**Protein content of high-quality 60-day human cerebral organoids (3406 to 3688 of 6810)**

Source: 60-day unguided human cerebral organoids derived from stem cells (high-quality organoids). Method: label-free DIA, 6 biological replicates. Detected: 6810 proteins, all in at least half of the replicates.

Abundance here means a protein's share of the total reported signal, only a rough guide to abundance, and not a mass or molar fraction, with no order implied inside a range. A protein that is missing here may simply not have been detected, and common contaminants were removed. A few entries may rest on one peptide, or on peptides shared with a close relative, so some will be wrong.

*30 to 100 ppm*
- ABCB7, Iron-sulfur clusters transporter ABCB7, mitochondrial [O75027]
- ACAD8, Isobutyryl-CoA dehydrogenase, mitochondrial [Q9UKU7]
- ACAP2, Arf-GAP with coiled-coil, ANK repeat and PH domain-containing protein 2 [Q15057]
- ACBD5, Acyl-CoA-binding domain-containing protein 5 [Q5T8D3]
- ACOT9, Acyl-coenzyme A thioesterase 9, mitochondrial [Q9Y305]
- ADGRL3, Adhesion G protein-coupled receptor L3 [Q9HAR2]
- AFG2A, ATPase family gene 2 protein homolog A [Q8NB90]
- AIP, AH receptor-interacting protein [O00170]
- AKAP13, A-kinase anchor protein 13 [Q12802]
- ALG3, Dol-P-Man:Man(5)GlcNAc(2)-PP-Dol alpha-1,3-mannosyltransferase [Q92685]
- ANKMY2, Ankyrin repeat and MYND domain-containing protein 2 [Q8IV38]
- ANXA11, Annexin A11 [P50995]
- APBB1, Amyloid beta precursor protein binding family B member 1 [O00213]
- ARHGEF9, Rho guanine nucleotide exchange factor 9 [O43307]
- ARMC6, Armadillo repeat-containing protein 6 [Q6NXE6]
- ARMCX1, Armadillo repeat-containing X-linked protein 1 [Q9P291]
- ARMCX2, Armadillo repeat-containing X-linked protein 2 [Q7L311]
- AS3MT, Arsenite methyltransferase [Q9HBK9]
- ASAP2, Arf-GAP with SH3 domain, ANK repeat and PH domain-containing protein 2 [O43150]
- ASPSCR1, Tether containing UBX domain for GLUT4 [Q9BZE9]
- ATG2B, Autophagy-related protein 2 homolog B [Q96BY7]
- ATRN, Attractin [O75882]
- B4GAT1, Beta-1,4-glucuronyltransferase 1 [O43505]
- BCR, Breakpoint cluster region protein [P11274]
- BEND3, BEN domain-containing protein 3 [Q5T5X7]
- BIRC6, Dual E2 ubiquitin-conjugating enzyme/E3 ubiquitin-protein ligase BIRC6 [Q9NR09]
- BPTF, Nucleosome-remodeling factor subunit BPTF [Q12830]
- C1orf122, Uncharacterized protein C1orf122 [Q6ZSJ8]
- CA14, Carbonic anhydrase 14 [Q9ULX7]
- CAMK2A, Calcium/calmodulin-dependent protein kinase type II subunit alpha [Q9UQM7]
- CAMLG, Guided entry of tail-anchored proteins factor CAMLG [P49069]
- CARS2, Probable cysteine--tRNA ligase, mitochondrial [Q9HA77]
- CASTOR2, Cytosolic arginine sensor for mTORC1 subunit 2 [A6NHX0]
- CCNY, Cyclin-Y [Q8ND76]
- CD2AP, CD2-associated protein [Q9Y5K6]
- CEP43, Centrosomal protein 43 [O95684]
- CERT1, Ceramide transfer protein [Q9Y5P4]
- CHD2, Chromodomain-helicase-DNA-binding protein 2 [O14647]
- CLCN6, H(+)/Cl(-) exchange transporter 6 [P51797]
- CLPX, ATP-dependent clpX-like chaperone, mitochondrial [O76031]
- CLTB, Clathrin light chain B [P09497]
- CNOT6, CCR4-NOT transcription complex subunit 6 [Q9ULM6]
- CNOT6L, CCR4-NOT transcription complex subunit 6-like [Q96LI5]
- COG2, Conserved oligomeric Golgi complex subunit 2 [Q14746]
- COLEC12, Collectin-12 [Q5KU26]
- COQ8B, Atypical kinase COQ8B, mitochondrial [Q96D53]
- COX17, Cytochrome c oxidase copper chaperone [Q14061]
- COX6B1, Cytochrome c oxidase subunit 6B1 [P14854]
- CPSF2, Cleavage and polyadenylation specificity factor subunit 2 [Q9P2I0]
- CRADD, Death domain-containing protein CRADD [P78560]
- CTH, Cystathionine gamma-lyase [P32929]
- DBR1, Lariat debranching enzyme [Q9UK59]
- DCAF5, DDB1- and CUL4-associated factor 5 [Q96JK2]
- DCP1A, mRNA-decapping enzyme 1A [Q9NPI6]
- DCUN1D5, DCN1-like protein 5 [Q9BTE7]
- DDHD2, Triacylglycerol hydrolase DDHD2 [O94830]
- DDX27, Probable ATP-dependent RNA helicase DDX27 [Q96GQ7]
- DDX52, Probable ATP-dependent RNA helicase DDX52 [Q9Y2R4]
- DEGS1, Sphingolipid delta(4)-desaturase DES1 [O15121]
- DGLUCY, D-glutamate cyclase, mitochondrial [Q7Z3D6]
- DIS3, Exosome complex exonuclease RRP44 [Q9Y2L1]
- DMXL2, DmX-like protein 2 [Q8TDJ6]
- DPP7, Dipeptidyl peptidase 2 [Q9UHL4]
- EBNA1BP2, Probable rRNA-processing protein EBP2 [Q99848]
- EDC3, Enhancer of mRNA-decapping protein 3 [Q96F86]
- EFNB2, Ephrin-B2 [P52799]
- EIF4G3, Eukaryotic translation initiation factor 4 gamma 3 [O43432]
- ELF2, ETS-related transcription factor Elf-2 [Q15723]
- ERBB2, Receptor tyrosine-protein kinase erbB-2 [P04626]
- ERGIC3, Endoplasmic reticulum-Golgi intermediate compartment protein 3 [Q9Y282]
- EVL, Ena/VASP-like protein [Q9UI08]
- EXOC8, Exocyst complex component 8 [Q8IYI6]
- FAM98A, Protein FAM98A [Q8NCA5]
- FBN1, Fibrillin-1 [P35555]
- FBXO22, F-box only protein 22 [Q8NEZ5]
- FBXW9, F-box/WD repeat-containing protein 9 [Q5XUX1]
- FCSK, L-fucose kinase [Q8N0W3]
- FGD4, FYVE, RhoGEF and PH domain-containing protein 4 [Q96M96]
- FUT8, Alpha-(1,6)-fucosyltransferase [Q9BYC5]
- FXR2, RNA-binding protein FXR2 [P51116]
- FYN, Tyrosine-protein kinase Fyn [P06241]
- GCLC, Glutamate--cysteine ligase catalytic subunit [P48506]
- GMPPA, Mannose-1-phosphate guanylyltransferase regulatory subunit alpha [Q96IJ6]
- GPALPP1, GPALPP motifs-containing protein 1 [Q8IXQ4]
- GTF2E1, General transcription factor IIE subunit 1 [P29083]
- GULP1, PTB domain-containing engulfment adapter protein 1 [Q9UBP9]
- HAUS1, HAUS augmin-like complex subunit 1 [Q96CS2]
- HELLS, Lymphoid-specific helicase [Q9NRZ9]
- HERC4, Probable E3 ubiquitin-protein ligase HERC4 [Q5GLZ8]
- HIRIP3, HIRA-interacting protein 3 [Q9BW71]
- IDH3B, Isocitrate dehydrogenase [NAD] subunit beta, mitochondrial [O43837]
- IGLON5, IgLON family member 5 [A6NGN9]
- IMPACT, Protein IMPACT [Q9P2X3]
- INTS9, Integrator complex subunit 9 [Q9NV88]
- IPO4, Importin-4 [Q8TEX9]
- ITGA7, Integrin alpha-7 [Q13683]
- ITGAV, Integrin alpha-V [P06756]
- KAT7, Histone acetyltransferase KAT7 [O95251]
- KIF13A, Kinesin-like protein KIF13A [Q9H1H9]
- KIF21B, Kinesin-like protein KIF21B [O75037]
- KIF22, Kinesin-like protein KIF22 [Q14807]
- KIRREL1, Kin of IRRE-like protein 1 [Q96J84]
- KRR1, KRR1 small subunit processome component homolog [Q13601]
- LDAF1, Lipid droplet assembly factor 1 [Q96B96]
- LEMD3, Inner nuclear membrane protein Man1 [Q9Y2U8]
- LIN28A, Protein lin-28 homolog A [Q9H9Z2]
- LIN7C, Protein lin-7 homolog C [Q9NUP9]
- LMF1, Lipase maturation factor 1 [Q96S06]
- LNPEP, Leucyl-cystinyl aminopeptidase [Q9UIQ6]
- LPP, Lipoma-preferred partner [Q93052]
- LRCH2, Leucine-rich repeat and calponin homology domain-containing protein 2 [Q5VUJ6]
- LRRFIP2, Leucine-rich repeat flightless-interacting protein 2 [Q9Y608]
- LRSAM1, E3 ubiquitin-protein ligase LRSAM1 [Q6UWE0]
- MAD1L1, Mitotic spindle assembly checkpoint protein MAD1 [Q9Y6D9]
- MAD2L1, Mitotic spindle assembly checkpoint protein MAD2A [Q13257]
- MAEA, E3 ubiquitin-protein transferase MAEA [Q7L5Y9]
- MAN2B2, Epididymis-specific alpha-mannosidase [Q9Y2E5]
- MAOA, Amine oxidase [flavin-containing] A [P21397]
- MEAF6, Chromatin modification-related protein MEAF6 [Q9HAF1]
- MED1, Mediator of RNA polymerase II transcription subunit 1 [Q15648]
- MED16, Mediator of RNA polymerase II transcription subunit 16 [Q9Y2X0]
- MED23, Mediator of RNA polymerase II transcription subunit 23 [Q9ULK4]
- MED28, Mediator of RNA polymerase II transcription subunit 28 [Q9H204]
- MED4, Mediator of RNA polymerase II transcription subunit 4 [Q9NPJ6]
- METAP1, Methionine aminopeptidase 1 [P53582]
- METTL3, N(6)-adenosine-methyltransferase catalytic subunit METTL3 [Q86U44]
- MFN1, Mitofusin-1 [Q8IWA4]
- MFN2, Mitofusin-2 [O95140]
- MGRN1, E3 ubiquitin-protein ligase MGRN1 [O60291]
- MIEN1, Migration and invasion enhancer 1 [Q9BRT3]
- MIS12, Protein MIS12 homolog [Q9H081]
- MKI67, Proliferation marker protein Ki-67 [P46013]
- MLF2, Myeloid leukemia factor 2 [Q15773]
- MMS19, MMS19 nucleotide excision repair protein homolog [Q96T76]
- MPZL1, Myelin protein zero-like protein 1 [O95297]
- MRFAP1, MORF4 family-associated protein 1 [Q9Y605]
- MRPL23, Large ribosomal subunit protein uL23m [Q16540]
- MRPL44, Large ribosomal subunit protein mL44 [Q9H9J2]
- MRPL57, Large ribosomal subunit protein mL63 [Q9BQC6]
- MRPS14, Small ribosomal subunit protein uS14m [O60783]
- MRPS5, Small ribosomal subunit protein uS5m [P82675]
- MTO1, 5-taurinomethyluridine-[tRNA] synthase subunit MTO1, mitochondrial [Q9Y2Z2]
- MYCBP2, E3 ubiquitin-protein ligase MYCBP2 [O75592]
- NAPB, Beta-soluble NSF attachment protein [Q9H115]
- NARS2, Asparaginyl-tRNA synthetase [Q96I59]
- NCAPD2, Condensin complex subunit 1 [Q15021]
- NCBP2, Nuclear cap-binding protein subunit 2 [P52298]
- NDUFC2, NADH dehydrogenase [ubiquinone] 1 subunit C2 [O95298]
- NECAP2, Adaptin ear-binding coat-associated protein 2 [Q9NVZ3]
- NECTIN1, Nectin-1 [Q15223]
- NEDD8, Ubiquitin-like protein NEDD8 [Q15843]
- NFS1, Cysteine desulfurase [Q9Y697]
- NGLY1, Peptide-N(4)-(N-acetyl-beta-glucosaminyl)asparagine amidase [Q96IV0]
- NOP16, Nucleolar protein 16 [Q9Y3C1]
- NOSIP, Nitric oxide synthase-interacting protein [Q9Y314]
- NOTCH2, Neurogenic locus notch homolog protein 2 [Q04721]
- NT5C3A, Cytosolic 5'-nucleotidase 3A [Q9H0P0]
- NUDT1, Oxidized purine nucleoside triphosphate hydrolase [P36639]
- NUP153, Nuclear pore complex protein Nup153 [P49790]
- OBSL1, Obscurin-like protein 1 [O75147]
- ORC3, Origin recognition complex subunit 3 [Q9UBD5]
- ORC5, Origin recognition complex subunit 5 [O43913]
- OSBPL1A, Oxysterol-binding protein-related protein 1 [Q9BXW6]
- PABIR2, PABIR family member 2 [Q7Z309]
- PAK1IP1, p21-activated protein kinase-interacting protein 1 [Q9NWT1]
- PALS1, Protein PALS1 [Q8N3R9]
- PARN, Poly(A)-specific ribonuclease PARN [O95453]
- PCDHGB4, Protocadherin gamma-B4 [Q9UN71]
- PHF21A, PHD finger protein 21A [Q96BD5]
- PI4K2A, Phosphatidylinositol 4-kinase type 2-alpha [Q9BTU6]
- PI4KB, Phosphatidylinositol 4-kinase beta [Q9UBF8]
- PIK3R4, Phosphoinositide 3-kinase regulatory subunit 4 [Q99570]
- PLA2G15, Lysosomal phospholipase A and acyltransferase [Q8NCC3]
- PML, Protein PML [P29590]
- PNO1, RNA-binding protein PNO1 [Q9NRX1]
- PODXL, Podocalyxin [O00592]
- POLB, DNA polymerase beta [P06746]
- POLD3, DNA polymerase delta subunit 3 [Q15054]
- POLG2, DNA polymerase subunit gamma-2 [Q9UHN1]
- POMGNT2, Protein O-linked-mannose beta-1,4-N-acetylglucosaminyltransferase 2 [Q8NAT1]
- POMT2, Protein O-mannosyl-transferase 2 [Q9UKY4]
- PPFIA1, Liprin-alpha-1 [Q13136]
- PPP1R11, E3 ubiquitin-protein ligase PPP1R11 [O60927]
- PPP1R14B, Protein phosphatase 1 regulatory subunit 14B [Q96C90]
- PPP1R18, Phostensin [Q6NYC8]
- PRKACB, cAMP-dependent protein kinase catalytic subunit beta [P22694]
- PSMD9, 26S proteasome non-ATPase regulatory subunit 9 [O00233]
- PTDSS2, Phosphatidylserine synthase 2 [Q9BVG9]
- PUS7, Pseudouridylate synthase 7 homolog [Q96PZ0]
- PWP2, Periodic tryptophan protein 2 homolog [Q15269]
- PYGL, Glycogen phosphorylase, liver form [P06737]
- R3HCC1, R3H and coiled-coil domain-containing protein 1 [Q9Y3T6]
- RAB11FIP2, Rab11 family-interacting protein 2 [Q7L804]
- RAB1A, Ras-related protein Rab-1A [P62820]
- RAB24, Ras-related protein Rab-24 [Q969Q5]
- RAB28, Ras-related protein Rab-28 [P51157]
- RAB39B, Ras-related protein Rab-39B [Q96DA2]
- RABEP1, Rab GTPase-binding effector protein 1 [Q15276]
- RALGPS2, Ras-specific guanine nucleotide-releasing factor RalGPS2 [Q86X27]
- RANBP6, Ran-binding protein 6 [O60518]
- RCL1, RNA 3'-terminal phosphate cyclase-like protein [Q9Y2P8]
- RCOR2, REST corepressor 2 [Q8IZ40]
- RFC4, Replication factor C subunit 4 [P35249]
- RFT1, Man(5)GlcNAc(2)-PP-dolichol translocation protein RFT1 [Q96AA3]
- RHOG, Rho-related GTP-binding protein RhoG [P84095]
- RNF40, E3 ubiquitin-protein ligase BRE1B [O75150]
- RPAP1, RNA polymerase II-associated protein 1 [Q9BWH6]
- RWDD1, RWD domain-containing protein 1 [Q9H446]
- SBNO1, Protein strawberry notch homolog 1 [A3KN83]
- SCLY, Selenocysteine lyase [Q96I15]
- SCRN2, Secernin-2 [Q96FV2]
- SEPTIN10, Septin-10 [Q9P0V9]
- SESN2, Sestrin-2 [P58004]
- SETMAR, Histone-lysine N-methyltransferase SETMAR [Q53H47]
- SGTB, Small glutamine-rich tetratricopeptide repeat-containing protein beta [Q96EQ0]
- SH3BGRL2, SH3 domain-binding glutamic acid-rich-like protein 2 [Q9UJC5]
- SHOC2, Leucine-rich repeat protein SHOC-2 [Q9UQ13]
- SIGMAR1, Sigma non-opioid intracellular receptor 1 [Q99720]
- SLC25A20, Mitochondrial carnitine/acylcarnitine carrier protein [O43772]
- SLC37A4, Glucose-6-phosphate exchanger SLC37A4 [O43826]
- SLC4A7, Sodium bicarbonate cotransporter 3 [Q9Y6M7]
- SMARCAD1, SWI/SNF-related matrix-associated actin-dependent regulator of chromatin subfamily A containing DEAD/H box 1 [Q9H4L7]
- SMNDC1, Survival of motor neuron-related-splicing factor 30 [O75940]
- SOAT2, Sterol O-acyltransferase 2 [O75908]
- SPATS2, Spermatogenesis-associated serine-rich protein 2 [Q86XZ4]
- SPRYD4, SPRY domain-containing protein 4 [Q8WW59]
- SPTLC2, Serine palmitoyltransferase 2 [O15270]
- STAG1, Cohesin subunit SA-1 [Q8WVM7]
- STK38L, Serine/threonine-protein kinase 38-like [Q9Y2H1]
- STX18, Syntaxin-18 [Q9P2W9]
- STX4, Syntaxin-4 [Q12846]
- SULF2, Extracellular sulfatase Sulf-2 [Q8IWU5]
- SUPV3L1, ATP-dependent RNA helicase SUPV3L1, mitochondrial [Q8IYB8]
- SWAP70, Switch-associated protein 70 [Q9UH65]
- TAMM41, Phosphatidate cytidylyltransferase, mitochondrial [Q96BW9]
- TAOK1, Serine/threonine-protein kinase TAO1 [Q7L7X3]
- TARS2, Threonine--tRNA ligase, mitochondrial [Q9BW92]
- TATDN1, Deoxyribonuclease TATDN1 [Q6P1N9]
- TBCK, TBC domain-containing protein kinase-like protein [Q8TEA7]
- TBK1, Serine/threonine-protein kinase TBK1 [Q9UHD2]
- TBP, TATA-box-binding protein [P20226]
- TBRG4, FAST kinase domain-containing protein 4 [Q969Z0]
- TDG, G/T mismatch-specific thymine DNA glycosylase [Q13569]
- TDP1, Tyrosyl-DNA phosphodiesterase 1 [Q9NUW8]
- TENM4, Teneurin-4 [Q6N022]
- THNSL1, Threonine synthase-like 1 [Q8IYQ7]
- THOC7, THO complex subunit 7 [Q6I9Y2]
- TLK2, Serine/threonine-protein kinase tousled-like 2 [Q86UE8]
- TMEM165, Putative divalent cation/proton antiporter TMEM165 [Q9HC07]
- TMOD2, Tropomodulin-2 [Q9NZR1]
- TOP1MT, DNA topoisomerase I, mitochondrial [Q969P6]
- TP53RK, EKC/KEOPS complex subunit TP53RK [Q96S44]
- TRRAP, Transformation/transcription domain-associated protein [Q9Y4A5]
- TSC1, Hamartin [Q92574]
- TSC2, Tuberin [P49815]
- TSR1, Pre-rRNA-processing protein TSR1 homolog [Q2NL82]
- TSR2, Pre-rRNA-processing protein TSR2 homolog [Q969E8]
- TTC1, Tetratricopeptide repeat protein 1 [Q99614]
- TTI2, TELO2-interacting protein 2 [Q6NXR4]
- TTYH1, Protein tweety homolog 1 [Q9H313]
- TUT1, Speckle targeted PIP5K1A-regulated poly(A) polymerase [Q9H6E5]
- UFC1, Ubiquitin-fold modifier-conjugating enzyme 1 [Q9Y3C8]
- UPF2, Regulator of nonsense transcripts 2 [Q9HAU5]
- UPF3B, Regulator of nonsense transcripts 3B [Q9BZI7]
- USP22, Ubiquitin carboxyl-terminal hydrolase 22 [Q9UPT9]
- USP48, Ubiquitin carboxyl-terminal hydrolase 48 [Q86UV5]
- VPS26C, Vacuolar protein sorting-associated protein 26C [O14972]
- VPS28, Vacuolar protein sorting-associated protein 28 homolog [Q9UK41]
- VPS36, Vacuolar protein-sorting-associated protein 36 [Q86VN1]
- VPS4B, Vacuolar protein sorting-associated protein 4B [O75351]
- VPS51, Vacuolar protein sorting-associated protein 51 homolog [Q9UID3]
- VPS72, Vacuolar protein sorting-associated protein 72 homolog [Q15906]
- WDR13, WD repeat-containing protein 13 [Q9H1Z4]
- WDR41, WD repeat-containing protein 41 [Q9HAD4]
- WDR43, WD repeat-containing protein 43 [Q15061]
- WNT4, Protein Wnt-4 [P56705]
- WRNIP1, ATPase WRNIP1 [Q96S55]
- XRN1, 5'-3' exoribonuclease 1 [Q8IZH2]
- YIPF3, Protein YIPF3 [Q9GZM5]
- YTHDF1, YTH domain-containing family protein 1 [Q9BYJ9]
- ZFYVE16, Zinc finger FYVE domain-containing protein 16 [Q7Z3T8]
- ZMYM2, Zinc finger MYM-type protein 2 [Q9UBW7]
- ZMYM3, Zinc finger MYM-type protein 3 [Q14202]